Polar metabolites in lungs of male C3H/HeN mice under room air

Young adult male C3H/HeN mice received a saline injection and stayed in room air. Their lungs were then snap-frozen, extracted in acetonitrile–water and analysed by HILIC LC-MS in positive ionization. They served as baseline animals in a hyperoxia and aurothioglucose study.

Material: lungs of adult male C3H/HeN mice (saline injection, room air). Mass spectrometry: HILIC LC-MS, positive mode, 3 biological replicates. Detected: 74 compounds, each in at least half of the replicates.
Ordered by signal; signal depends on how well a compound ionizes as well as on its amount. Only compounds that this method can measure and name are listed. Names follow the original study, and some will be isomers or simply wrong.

| name | detected in |
| --- | --- |
| Glycerophosphocholine | 3/3 |
| CAR 2:0 | 3/3 |
| Creatine | 3/3 |
| Nicotinamide | 3/3 |
| Glutamic acid | 3/3 |
| Adenosine | 3/3 |
| Glutamine | 3/3 |
| Glutathione | 3/3 |
| Hypoxanthine | 3/3 |
| Histidine | 3/3 |
| Aspartic acid | 3/3 |
| Adenine | 3/3 |
| Lysine | 3/3 |
| Taurine | 3/3 |
| Phenylalanine | 3/3 |
| Proline | 3/3 |
| N6,N6,N6-Trimethyllysine | 3/3 |
| Methionine | 3/3 |
| Tryptophan | 3/3 |
| Phenylpyruvic acid | 3/3 |
| 1-Methylhistidine | 3/3 |
| Hypotaurine | 3/3 |
| Xanthine | 3/3 |
| Serine | 3/3 |
| Creatinine | 3/3 |
| Indole | 3/3 |
| Trigonelline | 3/3 |
| S-Adenosylhomocysteine | 3/3 |
| Pantothenic acid | 3/3 |
| Uracil | 3/3 |
| Histamine | 3/3 |
| Aminoadipic acid | 3/3 |
| Inosine | 3/3 |
| CAR 12:0 | 3/3 |
| 2-Hydroxypyridine | 3/3 |
| Guanidoacetic acid | 3/3 |
| Guanosine | 3/3 |
| 2-Glycerophosphoric acid | 3/3 |
| Benzoic acid | 3/3 |
| Uric acid | 3/3 |
| Urocanic acid | 3/3 |
| Cytidine | 3/3 |
| Anserine | 3/3 |
| Thiamine monophosphate | 3/3 |
| Docosahexaenoic acid | 3/3 |
| Salsolinol | 3/3 |
| N-Acetylneuraminic acid | 3/3 |
| Serotonin | 3/3 |
| Palmitoleic acid | 3/3 |
| Oleic acid | 3/3 |
| gamma-Linolenic acid | 3/3 |
| 5-Hydroxyindoleacetic acid | 3/3 |
| N-Acetylaspartic acid | 3/3 |
| Hippuric acid | 3/3 |
| N-Acetylglutamic acid | 3/3 |
| Linoleic acid | 3/3 |
| Tryptophanol | 3/3 |
| Kynurenine | 3/3 |
| Pyridoxal | 3/3 |
| Retinoic acid | 3/3 |
| Glucosamine | 3/3 |
| Phenylethylamine | 3/3 |
| Uridine | 3/3 |
| N-Acetylgalactosamine | 3/3 |
| N-Acetylphenylalanine | 3/3 |
| cAMP | 3/3 |
| Quinaldic acid | 3/3 |
| Sphinganine | 3/3 |
| Indoleacetic acid | 3/3 |
| Riboflavin | 3/3 |
| Allantoin | 3/3 |
| N-Acetylmethionine | 3/3 |
| Dimethylbenzimidazole | 3/3 |
| Bilirubin | 2/3 |

The most intense features are glycerophosphocholine, a choline phospholipid breakdown product, and acetylcarnitine, followed by creatine, nicotinamide and glutamate. Annotation rests on accurate mass alone, so isobaric compounds are not resolved.